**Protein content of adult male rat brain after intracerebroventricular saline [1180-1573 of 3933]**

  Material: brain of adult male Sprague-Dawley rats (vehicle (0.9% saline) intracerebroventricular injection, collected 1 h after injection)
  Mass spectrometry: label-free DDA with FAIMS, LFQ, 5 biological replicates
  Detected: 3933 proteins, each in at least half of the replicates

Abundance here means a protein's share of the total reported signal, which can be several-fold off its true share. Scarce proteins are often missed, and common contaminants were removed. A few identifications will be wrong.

1180. LIM and calponin homology domains 1 (Limch1) | 110 ppm
1181. Cystatin-B (Cstb) | 110 ppm
1182. Transcription elongation factor A like 3 (Tceal6) | 110 ppm
1183. T-kininogen 2 (Kng1l1) | 110 ppm
1184. Rho-related GTP-binding protein RhoG (Rhog) | 110 ppm
1185. rRNA 2'-O-methyltransferase fibrillarin (Fbl) | 110 ppm
1186. Phospholipid phosphatase 3 (Plpp3) | 110 ppm
1187. AFG3 like matrix AAA peptidase subunit 2 (Afg3l2) | 100 ppm
1188. Core histone macro-H2A.1 (Macroh2a1) | 100 ppm
1189. Beta-arrestin-1 (Arrb1) | 100 ppm
1190. Glutaryl-CoA dehydrogenase, mitochondrial (Gcdh) | 100 ppm
1191. Large ribosomal subunit protein eL27 (Rpl27) | 100 ppm
1192. Uncharacterized protein (AC139642.2) | 100 ppm
1193. Thioredoxin-related transmembrane protein 2 (Tmx2) | 100 ppm
1194. Splicing factor 3B subunit 1 (Sf3b1) | 100 ppm
1195. TBC1 domain family, member 10b (Tbc1d10b) | 100 ppm
1196. Alpha-ketoglutarate dehydrogenase subunit 4 (Kgd4) | 100 ppm
1197. Caprin-1 (Caprin1) | 100 ppm
1198. GTPase HRas (Hras) | 100 ppm
1199. Acylglycerol kinase, mitochondrial (Agk) | 100 ppm
1200. Transportin 2 (Tnpo2) | 100 ppm
1201. SH3 and multiple ankyrin repeat domains protein 2 (Shank2) | 100 ppm
1202. SLIT-ROBO Rho GTPase activating protein 3 (Srgap3) | 100 ppm
1203. General vesicular transport factor p115 (Uso1) | 100 ppm
1204. m-AAA protease-interacting protein 1, mitochondrial (Maip1) | 100 ppm
1205. Abl interactor 1 (Abi1) | 100 ppm
1206. Ras-related protein Rab-35 (Rab35) | 100 ppm
1207. Glucose-6-phosphate 1-dehydrogenase (G6pdx) | 100 ppm
1208. Cytochrome c oxidase subunit 7A2-like, mitochondrial (Cox7a2l) | 100 ppm
1209. GMP synthase [glutamine-hydrolyzing] (Gmps) | 100 ppm
1210. Ubiquitin conjugating enzyme E2 V1 (Ube2v1) | 100 ppm
1211. AP-3 complex subunit mu-2 (Ap3m2) | 100 ppm
1212. Peripherin (Prph) | 100 ppm
1213. Ubiquilin-1 (Ubqln1) | 100 ppm
1214. Septin-9 (Septin9) | 100 ppm
1215. Tripartite motif-containing protein 3 (Trim3) | 100 ppm
1216. Fas associated factor family member 2 (Faf2) | 100 ppm
1217. Ribonuclease inhibitor (Rnh1) | 100 ppm
1218. Heterogeneous nuclear ribonucleoprotein H (Hnrnph1) | 100 ppm
1219. Tropomyosin alpha-4 chain (Tpm4) | 100 ppm
1220. Secretogranin-2 (Scg2) | 100 ppm
1221. Phosphatidylinositol binding clathrin assembly protein (Picalm) | 100 ppm
1222. Calcium uptake protein 3, mitochondrial (Micu3) | 100 ppm
1223. STAM-binding protein (Stambp) | 100 ppm
1224. RNA helicase (Dhx9) | 100 ppm
1225. Lymphocyte cytosolic protein 1 (Lcp1) | 100 ppm
1226. COP9 signalosome complex subunit 1 (Gps1) | 100 ppm
1227. Protein lin-7 homolog C (Lin7c) | 100 ppm
1228. Transgelin-2 (Tagln2) | 100 ppm
1229. Protein NDRG4 (Ndrg4) | 100 ppm
1230. Glypican-1 (Gpc1) | 100 ppm
1231. Protocadherin gamma-C5 (Pcdhgc5) | 100 ppm
1232. Scaffold attachment factor B1 (Safb) | 100 ppm
1233. Glutaminase kidney isoform, mitochondrial (Gls) | 100 ppm
1234. Eukaryotic translation initiation factor 3 subunit B (Eif3b) | 100 ppm
1235. Phosphatidylinositol 4-phosphate 5-kinase type-1 gamma (Pip5k1c) | 100 ppm
1236. Mitochondrial fission regulator 1-like (Mtfr1l) | 100 ppm
1237. C-Jun-amino-terminal kinase-interacting protein 3 (Mapk8ip3) | 100 ppm
1238. 3-phosphoinositide-dependent protein kinase 1 (Pdpk1) | 100 ppm
1239. Diacylglycerol kinase zeta (Dgkz) | 100 ppm
1240. RNA helicase (Eif4a1) | 100 ppm
1241. Dual specificity protein phosphatase (Dusp3) | 100 ppm
1242. Biliverdin reductase A (Blvra) | 100 ppm
1243. Regulating synaptic membrane exocytosis protein 1 (Rims1) | 100 ppm
1244. A0A8I6A222 | 100 ppm
1245. Cytoplasmic FMR1-interacting protein (Cyfip1) | 100 ppm
1246. Tripeptidyl-peptidase 2 (Tpp2) | 100 ppm
1247. Potassium channel tetramerization domain containing 12 (Kctd12) | 100 ppm
1248. Family with sequence similarity 120 member A (Fam120a) | 99 ppm
1249. Protein LYRIC (Mtdh) | 99 ppm
1250. Abl-interactor 2 (Abi2) | 99 ppm
1251. Flotillin-1 (Flot1) | 99 ppm
1252. CaM kinase-like vesicle-associated protein (Camkv) | 99 ppm
1253. CCHC-type zinc finger nucleic acid binding protein (Cnbp) | 99 ppm
1254. Protein phosphatase 1 regulatory subunit 7 (Ppp1r7) | 99 ppm
1255. Protein-arginine deiminase type-2 (Padi2) | 99 ppm
1256. 2-iminobutanoate/2-iminopropanoate deaminase (Rida) | 99 ppm
1257. Calcium/calmodulin-dependent protein kinase kinase 1 (Camkk1) | 99 ppm
1258. SUMO-activating enzyme subunit 1 (Sae1) | 99 ppm
1259. Phospholipase A-2-activating protein (Plaa) | 99 ppm
1260. Heterogeneous nuclear ribonucleoprotein Q (Hnrnpr) | 98 ppm
1261. High mobility group protein B2 (Hmgb2) | 98 ppm
1262. Calcineurin B homologous protein 3 (Tesc) | 98 ppm
1263. Histone H2A type 1-E (H2aj/H2ac25) | 98 ppm
1264. SCY1-like protein 2 (Scyl2) | 98 ppm
1265. Adenine phosphoribosyltransferase (Aprt) | 98 ppm
1266. Endothelial differentiation-related factor 1 (Edf1) | 97 ppm
1267. Serine/threonine-protein kinase OSR1 (Oxsr1) | 97 ppm
1268. Heterogeneous nuclear ribonucleoprotein A/B (Hnrnpab) | 97 ppm
1269. Charged multivesicular body protein 4B (Chmp4b) | 97 ppm
1270. Aldehyde dehydrogenase 1A1 (Aldh1a1) | 97 ppm
1271. Serine/threonine-protein kinase BRSK1 (Brsk1) | 97 ppm
1272. Clathrin interactor 1 (Clint1) | 97 ppm
1273. Coiled-coil domain containing 136 (Ccdc136) | 97 ppm
1274. SPARC-like protein 1 (Sparcl1) | 97 ppm
1275. Vacuolar protein sorting-associated protein 18 homolog (Vps18) | 97 ppm
1276. Ataxin-10 (Atxn10) | 97 ppm
1277. Methanethiol oxidase (Selenbp1) | 97 ppm
1278. Sco1 | 96 ppm
1279. Ubiquitin-like modifier-activating enzyme 6 (Uba6) | 96 ppm
1280. Transmembrane 9 superfamily member 2 (Tm9sf2) | 96 ppm
1281. Mammalian ependymin-related protein 1 (Epdr1) | 96 ppm
1282. Bifunctional purine biosynthesis protein ATIC (Atic) | 96 ppm
1283. D-amino-acid oxidase (Dao) | 96 ppm
1284. Arfaptin-2 (Arfip2) | 96 ppm
1285. Eukaryotic translation initiation factor 2 subunit 2 (Eif2s2) | 95 ppm
1286. Cyp46a1 protein (Cyp46a1) | 95 ppm
1287. Dihydrolipoamide acetyltransferase component of pyruvate dehydrogenase complex (Pdhx) | 95 ppm
1288. Adenosine 5'-monophosphoramidase HINT3 (Hint3) | 95 ppm
1289. Talin 2 (Tln2) | 95 ppm
1290. Syntaphilin (Snph) | 95 ppm
1291. Autophagy related 2B (Atg2b) | 95 ppm
1292. Leucine-rich PPR motif-containing protein, mitochondrial (Lrpprc) | 95 ppm
1293. Atlastin GTPase 2 (Atl2) | 95 ppm
1294. Monoglyceride lipase (Mgll) | 95 ppm
1295. Golgin B1 (Golgb1) | 95 ppm
1296. Monoacylglycerol lipase ABHD6 (Abhd6) | 95 ppm
1297. Transmembrane protein 65 (Tmem65) | 94 ppm
1298. Integral membrane protein 2B (Itm2b) | 94 ppm
1299. Myeloid-derived growth factor (Mydgf) | 94 ppm
1300. Kinesin-like protein KIF2A (Kif2a) | 94 ppm
1301. Hydroxyacylglutathione hydrolase, mitochondrial (Hagh) | 94 ppm
1302. Transgelin (Tagln) | 94 ppm
1303. Intracellular hyaluronan-binding protein 4 (Habp4) | 94 ppm
1304. Rho-associated protein kinase 2 (Rock2) | 94 ppm
1305. Bleomycin hydrolase (Blmh) | 94 ppm
1306. Pyridoxine-5'-phosphate oxidase (Pnpo) | 94 ppm
1307. Small nuclear ribonucleoprotein Sm D2 (Snrpd2) | 93 ppm
1308. Programmed cell death protein 6 (Pdcd6) | 93 ppm
1309. Mitochondrial import inner membrane translocase subunit Tim10 (Timm10) | 93 ppm
1310. Pleckstrin and Sec7 domain containing 3 (Psd3) | 93 ppm
1311. NmrA-like family domain-containing protein 1 (Nmral1) | 93 ppm
1312. E3 SUMO-protein ligase RanBP2 (Ranbp2) | 93 ppm
1313. Trafficking protein particle complex subunit 8 (Trappc8) | 93 ppm
1314. Serine/threonine-protein kinase MARK1 (Mark1) | 93 ppm
1315. Carnitine O-acetyltransferase (Crat) | 93 ppm
1316. Small ArfGAP 1 (Smap1) | 93 ppm
1317. Phosphoribosylformylglycinamidine synthase (Pfas) | 92 ppm
1318. Lysophosphatidylserine lipase ABHD12 (Abhd12) | 92 ppm
1319. Pyridoxal kinase (Pdxk) | 92 ppm
1320. Large ribosomal subunit protein uL23 (Rpl23a) | 92 ppm
1321. DNA repair nuclease/redox regulator APEX1 (Apex1) | 92 ppm
1322. Intercellular adhesion molecule 5 (Icam5) | 92 ppm
1323. NADH dehydrogenase [ubiquinone] 1 beta subcomplex subunit 5, mitochondrial (Ndufb5) | 92 ppm
1324. Tetraspanin-2 (Tspan2) | 92 ppm
1325. RuvB-like 1 (Ruvbl1) | 92 ppm
1326. Ubiquitin-conjugating enzyme E2 D3 (Ube2d3/Ube2d2) | 92 ppm
1327. S-adenosylmethionine synthase isoform type-2 (Mat2a) | 92 ppm
1328. Small ribosomal subunit protein eS6 (Rps6) | 92 ppm
1329. 26S proteasome non-ATPase regulatory subunit 6 (Psmd6) | 92 ppm
1330. ERC protein 2 (Erc2) | 92 ppm
1331. SH3 and multiple ankyrin repeat domains protein 1 (Shank1) | 92 ppm
1332. Ubiquitin carboxyl-terminal hydrolase (Usp9x) | 92 ppm
1333. Caskin-1 (Caskin1) | 91 ppm
1334. Annexin (Anxa11) | 91 ppm
1335. phosphatidylinositol-3,5-bisphosphate 3-phosphatase (Mtmr1) | 91 ppm
1336. Protein tyrosine phosphatase type IVA 1 (Ptp4a1/Ptp4a2) | 91 ppm
1337. non-specific serine/threonine protein kinase (Slk) | 91 ppm
1338. 1,4-alpha-glucan branching enzyme (Gbe1) | 91 ppm
1339. Disks large homolog 1 (Dlg1) | 91 ppm
1340. EH domain-containing protein 3 (Ehd3) | 91 ppm
1341. 2-methoxy-6-polyprenyl-1,4-benzoquinol methylase, mitochondrial (Coq5) | 91 ppm
1342. Sodium-driven chloride bicarbonate exchanger (Slc4a10) | 90 ppm
1343. Carbonic anhydrase 3 (Ca3) | 90 ppm
1344. Serine/threonine-protein kinase MARK2 (Mark2) | 90 ppm
1345. Long-chain fatty acid transport protein 1 (Slc27a1) | 90 ppm
1346. Peroxisomal acyl-coenzyme A oxidase 3 (Acox3) | 90 ppm
1347. FAST kinase domain-containing protein 4 (Tbrg4) | 90 ppm
1348. Transcription elongation factor A protein 1 (Tcea1) | 90 ppm
1349. Guanine nucleotide-binding protein G(z) subunit alpha (Gnaz) | 90 ppm
1350. Proline-rich transmembrane protein 2 (Prrt2) | 90 ppm
1351. Neurobeachin (Nbea) | 90 ppm
1352. Importin 7 (Ipo7) | 90 ppm
1353. Rap guanine nucleotide exchange factor 2 (Rapgef2) | 90 ppm
1354. Homer protein homolog 3 (Homer3) | 90 ppm
1355. 26S proteasome regulatory subunit 10B (Psmc6) | 90 ppm
1356. Neuroligin-2 (Nlgn2) | 90 ppm
1357. Leukotriene A-4 hydrolase (Lta4h) | 90 ppm
1358. Aminoacylase-1A (Acy1a) | 89 ppm
1359. Protein phosphatase 1 regulatory subunit 1B (Ppp1r1b) | 89 ppm
1360. SEC14-like protein 2 (Sec14l2) | 89 ppm
1361. Catalase (Cat) | 89 ppm
1362. A0A8I6AVR1 | 89 ppm
1363. Flavin reductase (NADPH) (Blvrb) | 89 ppm
1364. 26S proteasome regulatory subunit 8 (Psmc5) | 89 ppm
1365. Synergin gamma (Synrg) | 89 ppm
1366. Carnitine O-palmitoyltransferase 2, mitochondrial (Cpt2) | 88 ppm
1367. Metabotropic glutamate receptor 5 (Grm5) | 88 ppm
1368. Glutathione S-transferase theta-2 (Gstt2) | 88 ppm
1369. small monomeric GTPase (Sar1a) | 88 ppm
1370. ADP/ATP translocase (Slc25a31) | 88 ppm
1371. Glycerophosphocholine cholinephosphodiesterase ENPP6 (Enpp6) | 88 ppm
1372. Liprin-alpha-3 (Ppfia3) | 88 ppm
1373. Inositol polyphosphate-4-phosphatase type I A (Inpp4a) | 88 ppm
1374. Proteasome 26S subunit, non-ATPase 7 (Psmd7) | 88 ppm
1375. Synaptophysin-like 1 (Sypl1) | 88 ppm
1376. Endophilin-A2 (Sh3gl1) | 88 ppm
1377. NAD(P)H dehydrogenase [quinone] 1 (Nqo1) | 87 ppm
1378. Acyl-coenzyme A thioesterase MBLAC2 (Mblac2) | 87 ppm
1379. Spartin (Spart) | 87 ppm
1380. Copper transport protein ATOX1 (Atox1) | 87 ppm
1381. ADP-ribosylation factor GTPase-activating protein 1 (Arfgap1) | 87 ppm
1382. Rab3 GTPase-activating protein catalytic subunit (Rab3gap1) | 87 ppm
1383. ADP-ribosylation factor 4 (Arf4) | 87 ppm
1384. DIS3-like exonuclease 2 (Dis3l2) | 87 ppm
1385. Small ribosomal subunit protein uS17 (Rps11) | 87 ppm
1386. Ceruloplasmin (Cp) | 87 ppm
1387. Cytoskeleton-associated protein 4 (Ckap4) | 86 ppm
1388. Protein CUSTOS (Custos) | 86 ppm
1389. Casein kinase I isoform delta (Csnk1d) | 86 ppm
1390. Vesicle-trafficking protein SEC22b (Sec22b) | 86 ppm
1391. Methylthioribose-1-phosphate isomerase (Mri1) | 86 ppm
1392. Tetratricopeptide repeat domain 7B (Ttc7b) | 86 ppm
1393. Calpain small subunit 1 (Capns1) | 86 ppm
1394. Protein transport protein SEC23 (Sec23a) | 86 ppm
1395. Actin, alpha cardiac muscle 1 (Actc1/Acta2/Actg2) | 86 ppm
1396. B-cell receptor-associated protein (Bcap31) | 86 ppm
1397. EFR3 homolog B (Efr3b) | 86 ppm
1398. Apoptosis-inducing factor 3 (Aifm3) | 85 ppm
1399. Catenin alpha-1 (Ctnna1) | 85 ppm
1400. PITH domain-containing protein 1 (Pithd1) | 85 ppm
1401. Chromobox 3 (Cbx3) | 85 ppm
1402. Neuroendocrine protein 7B2 (Scg5) | 85 ppm
1403. phosphoenolpyruvate carboxykinase (GTP) (Pck2) | 85 ppm
1404. Small ribosomal subunit protein eS8 (Rps8) | 85 ppm
1405. PEST proteolytic signal-containing nuclear protein (Pcnp) | 85 ppm
1406. Serine/threonine-protein phosphatase 5 (Ppp5c) | 85 ppm
1407. 26S proteasome regulatory subunit 6B (Psmc4) | 85 ppm
1408. RAP1 GTPase activating protein 2 (Rap1gap2) | 85 ppm
1409. Phosphatidylinositol 3,4,5-trisphosphate-dependent Rac exchanger 1 protein (Prex1) | 84 ppm
1410. Ethylmalonyl-CoA decarboxylase (Echdc1) | 84 ppm
1411. Proteasome subunit beta type-6 (Psmb6) | 84 ppm
1412. A0A0G2JTW1 | 84 ppm
1413. Annexin A2 (Anxa2) | 84 ppm
1414. Leucine--tRNA ligase, cytoplasmic (Lars1) | 84 ppm
1415. Serine/threonine-protein kinase BRSK2 (Brsk2) | 84 ppm
1416. Serine/threonine-protein phosphatase 2A 55 kDa regulatory subunit B alpha isoform (Ppp2r2a) | 84 ppm
1417. Rap1 GTPase-activating protein (Rap1gap) | 84 ppm
1418. Histidine--tRNA ligase, cytoplasmic (Hars1) | 84 ppm
1419. ADP-dependent glucokinase (Adpgk) | 84 ppm
1420. Protein-serine/threonine kinase (Pdk3) | 84 ppm
1421. RAC-gamma serine/threonine-protein kinase (Akt3) | 84 ppm
1422. Collagen alpha-2(I) chain (Col1a2) | 84 ppm
1423. G1 to S phase transition 1 (Gspt1) | 84 ppm
1424. ADP-ribosylation factor-like protein 6 (Arl6) | 84 ppm
1425. E3 ubiquitin-protein ligase UBR4 (Ubr4) | 84 ppm
1426. Acetyl-CoA acetyltransferase, cytosolic (Acat2) | 83 ppm
1427. Vesicle trafficking 1 (Vta1) | 83 ppm
1428. E3 ubiquitin-protein ligase RNF14 (Rnf14) | 83 ppm
1429. Protein FAM136A (Fam136a) | 83 ppm
1430. Protein VAC14 homolog (Vac14) | 83 ppm
1431. Valine--tRNA ligase (Vars1) | 83 ppm
1432. NADH dehydrogenase [ubiquinone] 1 beta subcomplex subunit 7 (Ndufb7) | 83 ppm
1433. Amino acid transporter (Slc1a4) | 83 ppm
1434. Enhancer trap locus 4 (Etl4) | 83 ppm
1435. PAT complex subunit CCDC47 (Ccdc47) | 83 ppm
1436. Eukaryotic translation initiation factor 1 (Eif1) | 83 ppm
1437. Wiskott-Aldrich syndrome protein family member (Wasf3) | 82 ppm
1438. Catenin delta 2 (Ctnnd2) | 82 ppm
1439. Mitochondrial potassium channel ATP-binding subunit (Abcb8) | 82 ppm
1440. COP9 signalosome complex subunit 2 (Cops2) | 82 ppm
1441. Thioredoxin-related transmembrane protein 1 (Tmx1) | 82 ppm
1442. Importin 5 (Ipo5) | 82 ppm
1443. Proteasome (Prosome, macropain) 26S subunit, non-ATPase, 14 (Psmd14) | 82 ppm
1444. Oxaloacetate tautomerase FAHD1, mitochondrial (Fahd1) | 82 ppm
1445. Small ribosomal subunit protein uS9 (Rps16) | 82 ppm
1446. Guanine nucleotide-binding protein G(s) subunit alpha isoforms short (Gnas) | 82 ppm
1447. Voltage-gated potassium channel KCNC3 (Kcnc3) | 82 ppm
1448. Transcription intermediary factor 1-beta (Trim28) | 82 ppm
1449. Eukaryotic translation initiation factor 3 subunit C (Eif3c) | 81 ppm
1450. Immunoglobulin superfamily member 21 (Igsf21) | 81 ppm
1451. SLIT-ROBO Rho GTPase-activating protein 2 (Srgap2) | 81 ppm
1452. 26S proteasome regulatory subunit 7 (Psmc2) | 81 ppm
1453. Long-chain-fatty-acid--CoA ligase ACSBG1 (Acsbg1) | 81 ppm
1454. Cytochrome b5 type B (Cyb5b) | 81 ppm
1455. S-formylglutathione hydrolase (Esd) | 81 ppm
1456. Calpain-5 (Capn5) | 81 ppm
1457. Ras-related protein Rab-8A (Rab8a) | 81 ppm
1458. Protein S100-A16 (S100a16) | 81 ppm
1459. Cystathionine beta-synthase (Cbs) | 81 ppm
1460. Mitochondrial fission factor (Mff) | 80 ppm
1461. Unconventional myosin-Id (Myo1d) | 80 ppm
1462. Signal transducing adaptor molecule (Stam) | 80 ppm
1463. Junctional adhesion molecule C (Jam3) | 80 ppm
1464. Actin-binding LIM protein 1 (Ablim1) | 80 ppm
1465. Twinfilin actin-binding protein 2 (Twf2) | 80 ppm
1466. Methyl-CpG-binding protein 2 (Mecp2) | 80 ppm
1467. Plasminogen receptor (KT) (Plgrkt) | 80 ppm
1468. Tyrosine-protein kinase Yes (Yes1) | 80 ppm
1469. AP-3 complex subunit delta-1 (Ap3d1) | 79 ppm
1470. Gasdermin E (Gsdme) | 79 ppm
1471. Phospholysine phosphohistidine inorganic pyrophosphate phosphatase (Lhpp) | 79 ppm
1472. Regulatory-associated protein of mTOR (Rptor) | 79 ppm
1473. Activated RNA polymerase II transcriptional coactivator p15 (Sub1) | 79 ppm
1474. Actinin alpha 2 (Actn2) | 79 ppm
1475. Large neutral amino acids transporter small subunit 2 (Slc7a8) | 79 ppm
1476. Family with sequence similarity 98, member B (Fam98b) | 79 ppm
1477. Sodium/calcium exchanger 1 (Slc8a1) | 79 ppm
1478. Actin-binding LIM protein 2 (Ablim2) | 79 ppm
1479. 2-hydroxyacylsphingosine 1-beta-galactosyltransferase (Ugt8) | 79 ppm
1480. GrpE protein homolog 1, mitochondrial (Grpel1) | 78 ppm
1481. Arf-GAP with GTPase, ANK repeat and PH domain-containing protein 2 (Agap2) | 78 ppm
1482. KH domain-containing, RNA-binding, signal transduction-associated protein 1 (Khdrbs1) | 78 ppm
1483. CRACD like (Cracdl) | 78 ppm
1484. C2CD2-like (C2cd2l) | 78 ppm
1485. CAP-Gly domain-containing linker protein 1 (Clip1) | 78 ppm
1486. Regulator of microtubule dynamics protein 3 (Rmdn3) | 78 ppm
1487. MAP/microtubule affinity-regulating kinase 4 (Mark4) | 78 ppm
1488. Vacuolar protein sorting-associated protein 35 (Vps35) | 78 ppm
1489. LanC-like protein 2 (Lancl2) | 78 ppm
1490. Exportin-1 (Xpo1) | 78 ppm
1491. Arginine--tRNA ligase, cytoplasmic (Rars1) | 77 ppm
1492. SURP and G patch domain containing 2 (Sugp2) | 77 ppm
1493. Frataxin, mitochondrial (Fxn) | 77 ppm
1494. Protein FAM131B (Fam131b) | 77 ppm
1495. Acetylserotonin O-methyltransferase-like (Asmtl) | 77 ppm
1496. Sorcin (Sri) | 77 ppm
1497. Rho GTPase activating protein 23 (Arhgap23) | 77 ppm
1498. Hyaluronan and proteoglycan link protein 4 (Hapln4) | 77 ppm
1499. Rho guanine nucleotide exchange factor 33 (Arhgef33) | 77 ppm
1500. Neural cell adhesion molecule L1-like protein (Chl1) | 77 ppm
1501. Polypyrimidine tract-binding protein 2 (Ptbp2) | 77 ppm
1502. Sulfotransferase 4A1 (Sult4a1) | 77 ppm
1503. Proline-rich transmembrane protein 3 (Prrt3) | 77 ppm
1504. Heterogeneous nuclear ribonucleoprotein Q (Syncrip) | 77 ppm
1505. Peptidyl-prolyl cis-trans isomerase FKBP8 (Fkbp8) | 77 ppm
1506. Glucosidase 2 subunit beta (Prkcsh) | 77 ppm
1507. Acylamino-acid-releasing enzyme (Apeh) | 76 ppm
1508. Gamma-aminobutyric acid receptor subunit alpha-1 (Gabra1) | 76 ppm
1509. Spectrin, beta, non-erythrocytic 4 (Sptbn4) | 76 ppm
1510. ARF GTPase-activating protein GIT1 (Git1) | 76 ppm
1511. Sodium channel regulatory subunit beta-4 (Scn4b) | 76 ppm
1512. Maleylacetoacetate isomerase (Gstz1) | 76 ppm
1513. Ataxin 2-like (Atxn2l) | 76 ppm
1514. Phospholipid hydroperoxide glutathione peroxidase (Gpx4) | 76 ppm
1515. DOMON domain-containing protein FRRS1L (Frrs1l) | 76 ppm
1516. Aminoacyl tRNA synthetase complex-interacting multifunctional protein 1 (Aimp1) | 76 ppm
1517. Cyclin-G-associated kinase (Gak) | 76 ppm
1518. Zinc finger C2HC domain-containing protein 1A (Zc2hc1a) | 76 ppm
1519. Synaptopodin (Synpo) | 76 ppm
1520. Wolframin ER transmembrane glycoprotein (Wfs1) | 75 ppm
1521. Glutaredoxin-3 (Glrx3) | 75 ppm
1522. Unconventional myosin-VI (Myo6) | 75 ppm
1523. Rho guanine nucleotide exchange factor 2 (Arhgef2) | 75 ppm
1524. Isobutyryl-CoA dehydrogenase, mitochondrial (Acad8) | 75 ppm
1525. Inter-alpha-trypsin inhibitor heavy chain 4 (Itih4) | 75 ppm
1526. KH domain-containing RNA-binding protein QKI (Qki) | 75 ppm
1527. Mitochondrial Rho GTPase (Rhot1) | 75 ppm
1528. CDC42 effector protein 4 (Cdc42ep4) | 75 ppm
1529. E3 ubiquitin-protein ligase CHIP (Stub1) | 75 ppm
1530. Tropomyosin 1 (Tpm1) | 75 ppm
1531. Coiled-coil domain containing 6 (Ccdc6) | 75 ppm
1532. SUMO-activating enzyme subunit 2 (Uba2) | 75 ppm
1533. Nuclear migration protein nudC (Nudc) | 75 ppm
1534. Protein SET (Set) | 75 ppm
1535. Nucleobindin-1 (Nucb1) | 75 ppm
1536. Endoplasmic reticulum-Golgi intermediate compartment protein (Ergic1) | 74 ppm
1537. NADH dehydrogenase [ubiquinone] 1 beta subcomplex subunit 6 (Ndufb6) | 74 ppm
1538. Fibronectin type III and SPRY domain-containing protein 1 (Fsd1) | 74 ppm
1539. Dolichyl-diphosphooligosaccharide--protein glycosyltransferase subunit 2 (Rpn2) | 74 ppm
1540. Calponin-3 (Cnn3) | 74 ppm
1541. Protein CDV3 homolog (Cdv3) | 74 ppm
1542. Protein phosphatase inhibitor 2 (Ppp1r2) | 74 ppm
1543. Isoleucine--tRNA ligase, mitochondrial (Iars2) | 74 ppm
1544. Kinesin light chain (Klc2) | 74 ppm
1545. Fumarylacetoacetase (Fah) | 74 ppm
1546. Protein S100-A1 (S100a1) | 74 ppm
1547. Hepatoma-derived growth factor-related protein 3 (Hdgfl3) | 74 ppm
1548. GTPase activating protein and VPS9 domains 1 (Gapvd1) | 74 ppm
1549. Protein unc-13 homolog A (Unc13a) | 74 ppm
1550. Dystroglycan 1 (Dag1) | 74 ppm
1551. Casein kinase II subunit alpha (Csnk2a2) | 73 ppm
1552. 6-phosphogluconolactonase (Pgls) | 73 ppm
1553. 26S proteasome non-ATPase regulatory subunit 9 (Psmd9) | 73 ppm
1554. VPS26 retromer complex component B (Vps26b) | 73 ppm
1555. Peptidyl-prolyl cis-trans isomerase (Fkbp2) | 73 ppm
1556. Peripheral plasma membrane protein CASK (Cask) | 73 ppm
1557. PC4 and SFRS1-interacting protein (Psip1) | 73 ppm
1558. WD repeat domain phosphoinositide-interacting protein 2 (Wipi2) | 73 ppm
1559. Glycolipid transfer protein (GLTP) | 73 ppm
1560. Large ribosomal subunit protein eL24 (Rpl24) | 73 ppm
1561. Centrosomal protein of 170 kDa (Cep170) | 73 ppm
1562. Mtx3 | 73 ppm
1563. Protein THEM6 (Them6) | 73 ppm
1564. Glutamate--cysteine ligase regulatory subunit (Gclm) | 72 ppm
1565. Zinc finger FYVE domain-containing protein 16 (Zfyve16) | 72 ppm
1566. Transcription factor BTF3 (Btf3l4) | 72 ppm
1567. Guanine nucleotide-binding protein subunit alpha-11 (Gna11) | 72 ppm
1568. Protein rogdi homolog (Rogdi) | 72 ppm
1569. Small nuclear ribonucleoprotein Sm D3 (Snrpd3) | 72 ppm
1570. Serine/arginine repetitive matrix 2 (Srrm2) | 72 ppm
1571. Nodal modulator 1 (Nomo1) | 72 ppm
1572. Calsyntenin-1 (Clstn1) | 72 ppm
1573. Neuroligin-3 (Nlgn3) | 72 ppm